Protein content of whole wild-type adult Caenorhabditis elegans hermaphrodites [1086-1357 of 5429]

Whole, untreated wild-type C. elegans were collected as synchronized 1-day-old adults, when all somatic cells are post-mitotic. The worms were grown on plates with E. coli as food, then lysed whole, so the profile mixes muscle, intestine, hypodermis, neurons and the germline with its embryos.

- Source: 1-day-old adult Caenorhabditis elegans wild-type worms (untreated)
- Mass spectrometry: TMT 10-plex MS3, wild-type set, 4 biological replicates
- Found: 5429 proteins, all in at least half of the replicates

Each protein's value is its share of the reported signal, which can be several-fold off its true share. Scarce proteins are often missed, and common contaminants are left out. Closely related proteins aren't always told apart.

rank	gene name	protein	abundance (%)
1086	nol-6	Nucleolar protein 6	0.024
1087	mcm-3	DNA helicase	0.024
1088	CELE_T24H7.2	Hypoxia up-regulated protein 1	0.024
1089	CELE_F49C12.15	Serine/arginine repetitive matrix protein 2-like	0.024
1090	CELE_T10E9.4	Domain of unknown function DX domain-containing protein	0.024
1091	F09E5.3	Putative deoxyribose-phosphate aldolase	0.024
1092	let-611	DNA-directed RNA polymerase III subunit RPC3	0.024
1093	rps-26	Small ribosomal subunit protein eS26	0.024
1094	gld-1	Female germline-specific tumor suppressor gld-1	0.024
1095	pcp-3	Prolyl Carboxy Peptidase like	0.024
1096	scpl-4	Mitochondrial import inner membrane translocase subunit TIM50	0.024
1097	CELE_F07A11.5	Ribokinase	0.024
1098	hint-1	Histidine triad nucleotide-binding protein 1	0.024
1099	crn-2	Cell death-related nuclease 2	0.024
1100	dnj-7	DNaJ domain (Prokaryotic heat shock protein)	0.024
1101	cec-5	C.Elegans Chromodomain protein	0.024
1102	dpy-11	DumPY: shorter than wild-type	0.024
1103	CELE_Y37A1B.17	SH3 domain-containing GRB2-like protein	0.024
1104	ubc-20	UBiquitin Conjugating enzyme	0.024
1105	CELE_F17A9.4	NADH:flavin oxidoreductase/NADH oxidase N-terminal domain-containing protein	0.024
1106	tag-153	NOT2/NOT3/NOT5 C-terminal domain-containing protein	0.024
1107	gst-26	Glutathione S-Transferase	0.024
1108	C01B10.11	DUF7596 domain-containing protein	0.024
1109	CELE_Y41D4B.11	DUF1014-domain-containing protein	0.024
1110	CELE_T04A8.6	RRM domain-containing protein	0.024
1111	K12H4.3	Ribosome biogenesis protein BRX1 homolog	0.024
1112	CELE_Y53G8AL.2	NADH dehydrogenase [ubiquinone] 1 alpha subcomplex subunit 9, mitochondrial	0.024
1113	npp-20	Protein SEC13 homolog	0.024
1114	C24D10.6	CHCH domain-containing protein	0.024
1115	abts-1	Anion exchange protein	0.024
1116	acdh-11	Acyl-CoA dehydrogenase family member 11	0.024
1117	sql-1	Suppressor of gpa-3QL dye-filling defect	0.024
1118	CELE_R05D11.4	Probable ATP-dependent RNA helicase DDX52	0.024
1119	CELE_F19F10.9	SNU (Yeast Small NUclear ribonucleoprotein associated) homolog	0.024
1120	rme-8	Endocytosis protein RME-8	0.024
1121	CELE_ZK792.5	Nucleolar protein 9	0.024
1122	CELE_Y71G12B.10	hydroxymethylglutaryl-CoA lyase	0.024
1123	ttr-14	TransThyretin-Related family domain	0.024
1124	erfa-1	Eukaryotic peptide chain release factor subunit 1	0.024
1125	gas-1	Probable NADH dehydrogenase [ubiquinone] iron-sulfur protein 2, mitochondrial	0.024
1126	acs-22	Fatty Acid CoA Synthetase family	0.024
1127	ebp-1	Microtubule End Binding Protein	0.024
1128	npp-1	Nuclear Pore complex Protein	0.024
1129	dohh-1	Deoxyhypusine hydroxylase	0.024
1130	ckb-2	Choline kinase B2	0.024
1131	ZK512.2	Probable ATP-dependent RNA helicase DDX55 homolog	0.024
1132	evl-14	Cnd1 domain-containing protein	0.024
1133	hsp-12.2	Heat shock protein Hsp-12.2	0.024
1134	fzo-1	Transmembrane GTPase fzo-1	0.024
1135	idhg-2	Isocitrate dehydrogenase	0.024
1136	CELE_Y53G8AR.6	SAP domain-containing protein	0.024
1137	mlt-10	Molting protein mlt-10	0.024
1138	gst-7	Probable glutathione S-transferase 7	0.024
1139	rpn-12	26S proteasome non-ATPase regulatory subunit 8	0.024
1140	mrpl-28	Mitochondrial Ribosomal Protein, Large	0.023
1141	dao-3	Dauer or Aging adult Overexpression	0.023
1142	CELE_W07E6.2	NLE domain-containing protein	0.023
1143	arx-7	Actin-related protein 2/3 complex subunit 5	0.023
1144	ptrn-1	Patronin (microtubule-binding protein) homolog	0.023
1145	scc-2	Nipped-B-like protein scc-2	0.023
1146	CELE_F38B6.4	Trifunctional purine biosynthetic protein adenosine-3	0.023
1147	Y92H12BR.3	Uncharacterized protein Y92H12BR.3	0.023
1148	ttr-16	Transthyretin-like protein 16	0.023
1149	hmg-12	High mobility group protein hmg-12	0.023
1150	elpc-2	ELongator complex Protein Component	0.023
1151	retr-1	Retrotransposon-like protein 1	0.023
1152	sftb-1	Splicing Factor ThreeB (3b) Subunit homolog	0.023
1153	attf-2	AT hook Transcription Factor family	0.023
1154	Y51H4A.7	Probable urocanate hydratase	0.023
1155	pfas-1	Probable phosphoribosylformylglycinamidine synthase	0.023
1156	mel-11	cGMP-dependent protein kinase interacting domain-containing protein	0.023
1157	acin-1	ACINus (Mammalian Apoptotic Chromatin condensation Inducer in the Nucleus) homolog	0.023
1158	sfxn-5	Sideroflexin-5	0.023
1159	lec-6	Galectin	0.023
1160	CELE_T22C1.6	Transport and Golgi organization protein 1 homolog	0.023
1161	nhl-2	NHL (Ring finger b-box coiled coil) domain containing	0.023
1162	ntl-3	NOT-Like (Yeast CCR4/NOT complex component)	0.023
1163	CELE_Y111B2A.12	WD_REPEATS_REGION domain-containing protein	0.023
1164	symk-1	SYMpleKin cleavage and polyadenylation factor	0.023
1165	ndua-12	Probable NADH dehydrogenase [ubiquinone] 1 alpha subcomplex subunit 12	0.023
1166	iff-1	Eukaryotic translation initiation factor 5A-1	0.023
1167	CELE_Y82E9BR.18	Nuclear export mediator factor NEMF	0.023
1168	CELE_T04F3.1	Aminotransferase class I/classII large domain-containing protein	0.023
1169	grld-1	Glutamate Receptor Level Decreased	0.023
1170	rps-24	Ribosomal Protein, Small subunit	0.023
1171	sqv-4	UDP-glucose 6-dehydrogenase	0.023
1172	bre-1	GDP-mannose 4,6 dehydratase 1	0.023
1173	noah-1	NOmpA Homolog (Drosophila nompA: no mechanoreceptor potential A)	0.023
1174	cmd-1	Calmodulin	0.023
1175	cul-4	Cullin-4	0.023
1176	gdi-1	Rab GDP dissociation inhibitor	0.023
1177	tps-2	Alpha,alpha-trehalose-phosphate synthase [UDP-forming] 2	0.023
1178	gpb-1	Guanine nucleotide-binding protein subunit beta-1	0.023
1179	ceh-44	Protein CASP	0.023
1180	rbd-1	RBD (RNA binding domain) protein	0.023
1181	acs-19	Acetyl-coenzyme A synthetase	0.023
1182	ani-1	Anillin-like protein 1	0.023
1183	snx-6	Sorting NeXin	0.023
1184	pqn-27	Prion-like-(Q/N-rich)-domain-bearing protein	0.023
1185	B0334.3	2-hydroxyacyl-CoA lyase	0.023
1186	pfkb-1.1	6-phosphofructo-2-kinase domain-containing protein	0.023
1187	cox-15	Cytochrome OXidase assembly protein	0.023
1188	ppm-1.A	Protein phosphatase ppm-1.A	0.023
1189	CELE_F47B7.2	Sulfhydryl oxidase	0.023
1190	nrf-6	Nose resistant to fluoxetine protein 6	0.023
1191	mrpl-2	Mitochondrial Ribosomal Protein, Large	0.023
1192	rps-28	Small ribosomal subunit protein eS28	0.023
1193	F10C2.4	DNA polymerase delta catalytic subunit	0.023
1194	F38B2.4	Adenylate kinase isoenzyme 1	0.023
1195	art-1	Probable very-long-chain enoyl-CoA reductase art-1	0.023
1196	CELE_Y54H5A.1	Glutamate-rich WD repeat-containing protein 1	0.023
1197	unc-95	LIM domain-containing protein unc-95	0.023
1198	klp-7	Kinesin-like protein	0.023
1199	aagr-2	Acid Alpha Glucosidase Relate	0.023
1200	gpx-5	Glutathione peroxidase	0.022
1201	mrps-33	Mitochondrial Ribosomal Protein, Small	0.022
1202	gss-1	Glutathione synthetase	0.022
1203	mrpl-22	Mitochondrial Ribosomal Protein, Large	0.022
1204	ctr-9	RNA polymerase-associated protein CTR9	0.022
1205	fipr-21	FIP (Fungus-Induced Protein) Related	0.022
1206	ppm-1.G	Protein phosphatase ppm-1.G	0.022
1207	pah-1	Phenylalanine-4-hydroxylase	0.022
1208	fat-3	Delta(6)-fatty-acid desaturase fat-3	0.022
1209	C34E10.10	rRNA-processing protein UTP23 homolog	0.022
1210	npp-6	Nuclear Pore complex Protein	0.022
1211	CELE_Y57A10A.26	GST N-terminal domain-containing protein	0.022
1212	ZK686.2	Putative ATP-dependent RNA helicase ZK686.2	0.022
1213	gsa-1	G protein, Subunit Alpha	0.022
1214	CELE_F57F5.1	Peptidase C1A papain C-terminal domain-containing protein	0.022
1215	CELE_Y38E10A.22	Armadillo-type protein	0.022
1216	ehbp-1	EH (Eps-15-homology) domain Binding Protein family	0.022
1217	gly-8	Probable N-acetylgalactosaminyltransferase 8	0.022
1218	mtx-2	Metaxin-2 homolog	0.022
1219	dhs-12	DeHydrogenases, Short chain	0.022
1220	cgr-1	CRAL/TRIO and GOLD domain suppressor of activated Ras	0.022
1221	ptc-3	Protein patched homolog 3	0.022
1222	cyc-2.1	Cytochrome c 2.1	0.022
1223	hum-4	Heavy chain, Unconventional Myosin	0.022
1224	vms-1	tRNA endonuclease vms-1	0.022
1225	CELE_Y45F10D.7	WD_REPEATS_REGION domain-containing protein	0.022
1226	srap-1	Serine Rich Adhesion Protein-like	0.022
1227	vit-3	Vitellogenin-3	0.022
1228	gsp-2	Serine/threonine-protein phosphatase PP1-beta	0.022
1229	CELE_Y48G1A.4	Nucleolar protein 14	0.022
1230	ifd-1	Intermediate filament protein ifd-1	0.022
1231	mog-5	Probable pre-mRNA-splicing factor ATP-dependent RNA helicase mog-5	0.022
1232	emc-1	EMC Endoplasmic Membrane protein Complex (Yeast EMC) homolog	0.022
1233	ile-1	ERGIC-53-like protein	0.022
1234	ubr-4	UBR E3 ubiquitin ligase homolog	0.022
1235	CELE_M05D6.6	TAil-Anchored Protein	0.022
1236	mac-1	Protein mac-1	0.022
1237	xrn-2	5'-3' exoribonuclease 2 homolog	0.022
1238	gale-1	UDP-glucose 4-epimerase	0.022
1239	lpd-9	LiPid Depleted	0.022
1240	W03F9.1	Zinc finger protein ZPR1 homolog	0.022
1241	emb-9	Collagen alpha-1(IV) chain	0.022
1242	cfim-2	Cleavage Factor IM (CFIm) homolog	0.022
1243	mrps-26	Mitochondrial Ribosomal Protein, Small	0.022
1244	rpt-6	26S proteasome regulatory subunit 8	0.022
1245	ntl-9	NOT-Like (Yeast CCR4/NOT complex component)	0.022
1246	noah-2	NOmpA Homolog (Drosophila nompA: no mechanoreceptor potential A)	0.022
1247	C29E4.12	Protein FMC1 homolog	0.022
1248	tag-250	Putative protein tag-250	0.022
1249	CELE_M57.2	Geranylgeranyl transferase type-2 subunit alpha	0.022
1250	CELE_F38A1.8	SRP54-type proteins GTP-binding domain-containing protein	0.022
1251	CELE_Y92H12BR.2	Chromatin target of PRMT1 protein C-terminal domain-containing protein	0.022
1252	usp-50	Ubiquitin Specific Protease	0.022
1253	mppa-1	Mitochondrial-processing peptidase subunit alpha	0.022
1254	pro-2	Nucleolar complex protein 2 homolog	0.022
1255	F54D5.7	Probable glutaryl-CoA dehydrogenase, mitochondrial	0.022
1256	W09H1.5	Enoyl-[acyl-carrier-protein] reductase, mitochondrial	0.021
1257	F52B11.2	Probable phosphomannomutase	0.021
1258	ugt-1	UDP-GlucuronosylTransferase	0.021
1259	emb-4	Intron-binding protein aquarius	0.021
1260	haly-1	Histidine ammonia-lyase	0.021
1261	CELE_H19N07.3	MRG domain-containing protein	0.021
1262	rsd-3	ENTH domain-containing protein	0.021
1263	C15H9.9	Protein sleepless	0.021
1264	mcm-7	DNA helicase	0.021
1265	ppm-2	Probable protein phosphatase 2C T23F11.1	0.021
1266	ppw-2	Piwi-like protein	0.021
1267	sel-9	Suppressor/enhancer of lin-12 protein 9	0.021
1268	map-1	Methionine aminopeptidase	0.021
1269	let-60	Ras protein let-60	0.021
1270	eif-1.a	Eukaryotic Initiation Factor	0.021
1271	rrp-8	Ribosomal RNA-processing protein 8	0.021
1272	hxk-2	Phosphotransferase	0.021
1273	Y48B6A.1	Ribosome biogenesis protein BOP1 homolog	0.021
1274	sec-8	Exocyst complex component 4	0.021
1275	kin-1	cAMP-dependent protein kinase catalytic subunit	0.021
1276	npp-15	Nuclear pore complex protein 15	0.021
1277	pes-7	Patterned Expression Site	0.021
1278	sptl-1	Serine palmitoyltransferase 1	0.021
1279	stim-1	Stromal interaction molecule 1	0.021
1280	col-140	COLlagen	0.021
1281	gly-5	Polypeptide N-acetylgalactosaminyltransferase 5	0.021
1282	snr-3	Probable small nuclear ribonucleoprotein Sm D1	0.021
1283	nsun-5	26S rRNA (cytosine-C(5))-methyltransferase nsun-5	0.021
1284	bli-1	Cuticle collagen bli-1	0.021
1285	lpd-7	Pescadillo homolog	0.021
1286	CELE_Y92H12A.4	SOSS complex subunit A homolog	0.021
1287	mrpl-46	Mitochondrial Ribosomal Protein, Large	0.021
1288	CELE_F20G2.2	DeHydrogenases, Short chain	0.021
1289	msi-1	RNA-binding protein Musashi homolog 1	0.021
1290	CELE_T07C4.3	ANK_REP_REGION domain-containing protein	0.021
1291	rpl-36A	Large ribosomal subunit protein eL42	0.021
1292	dnj-30	DNaJ domain (Prokaryotic heat shock protein)	0.021
1293	CELE_F18C12.3	Serum response factor-binding protein 1	0.021
1294	CELE_M01G5.3	Transmembrane protein 120 homolog	0.021
1295	ZK795.3	Brix domain-containing protein ZK795.3	0.021
1296	arf-1	ADP-ribosylation factor 1-like 2	0.021
1297	C35A5.8	Exportin-7	0.021
1298	CELE_ZK6.11	CUB_2 domain-containing protein	0.021
1299	nuo-3	NADH Ubiquinone Oxidoreductase	0.021
1300	acdh-7	Acyl CoA DeHydrogenase	0.021
1301	eif-3.I	Eukaryotic translation initiation factor 3 subunit I	0.021
1302	CELE_R193.2	VWFA domain-containing protein	0.021
1303	rsp-1	Probable splicing factor, arginine/serine-rich 1	0.021
1304	C27B7.5	CCHC-type domain-containing protein	0.021
1305	dpy-30	Dosage compensation protein dpy-30	0.021
1306	C46G7.2	Uncharacterized protein	0.021
1307	spds-1	SPermiDine Synthase	0.021
1308	ret-1	Reticulon-like protein	0.021
1309	CELE_F52B5.2	Protein kinase domain-containing protein	0.021
1310	rpl-10a	Large ribosomal subunit protein uL1	0.021
1311	unc-57	Endophilin-A homolog	0.021
1312	CELE_T23H2.3	Transcription termination factor 2	0.021
1313	ddb-1	DNA damage-binding protein 1	0.021
1314	R151.8A	R151.8A protein	0.02
1315	ula-1	NEDD8-activating enzyme E1 regulatory subunit	0.02
1316	tbc-14	TBC (Tre-2/Bub2/Cdc16) domain family	0.02
1317	unc-108	Ras-related protein Rab-2	0.02
1318	CELE_F58B3.4	NUC153 domain-containing protein	0.02
1319	pph-5	Serine/threonine-protein phosphatase 5	0.02
1320	arf-3	ADP-Ribosylation Factor related	0.02
1321	ppfr-1	Serine/threonine-protein phosphatase 4 regulatory subunit 1	0.02
1322	nkat-3	Nematode Kynurenine AminoTransferase	0.02
1323	ugt-12	UDP-GlucuronosylTransferase	0.02
1324	dis-3	Probable exosome complex exonuclease RRP44	0.02
1325	sod-1	Superoxide dismutase [Cu-Zn]	0.02
1326	asp-5	ASpartyl Protease	0.02
1327	sgk-1	Serine/threonine-protein kinase sgk-1	0.02
1328	CELE_Y41D4A.5	Protein-tyrosine-phosphatase	0.02
1329	dhs-21	L-xylulose reductase	0.02
1330	arx-4	Probable actin-related protein 2/3 complex subunit 2	0.02
1331	pafo-1	RNA polymerase II-associated factor 1 homolog	0.02
1332	CELE_ZC412.3	Abnormal cell migration protein 18-like fibronectin type I domain-containing protein	0.02
1333	pud-1.2	Protein Up-regulated in Daf-2(Gf)	0.02
1334	vha-20	Vacuolar H ATPase	0.02
1335	C27H6.8	MYG1 protein C27H6.8	0.02
1336	CELE_ZK858.6	Transmembrane 9 superfamily member	0.02
1337	amph-1	AMPHiphysin homolog	0.02
1338	pfd-6	Probable prefoldin subunit 6	0.02
1339	cytb-5.1	YTochrome B	0.02
1340	mek-2	Dual specificity mitogen-activated protein kinase kinase mek-2	0.02
1341	pdhk-2	Probable [pyruvate dehydrogenase (acetyl-transferring)] kinase, mitochondrial	0.02
1342	rab-5	RAB family	0.02
1343	C18E9.2	Translocation protein SEC62	0.02
1344	dhs-30	DeHydrogenases, Short chain	0.02
1345	dpf-5	Dipeptidyl Peptidase Four (IV) family	0.02
1346	C03H5.3	SRF-dependent transcription regulation-associated protein	0.02
1347	nid-1	NIDogen (Basement membrane protein)	0.02
1348	mtch-1	MiTochondrial Carrier Homolog	0.02
1349	bckd-1b	Branched Chain Keto acid Dehydrogenase e1 (E1) subunit	0.02
1350	set-27	SET (Trithorax/polycomb) domain containing	0.02
1351	exos-2	Exosome complex component RRP4 homolog	0.02
1352	itsn-1	ITSN (Intersectin) family	0.02
1353	aman-2	Alpha-mannosidase	0.02
1354	unc-112	Protein unc-112	0.02
1355	CELE_W04B5.3	Galectin	0.02
1356	acox-1.5	Probable acyl-coenzyme A oxidase acox-1.5	0.02
1357	B0336.3	C3H1-type domain-containing protein	0.02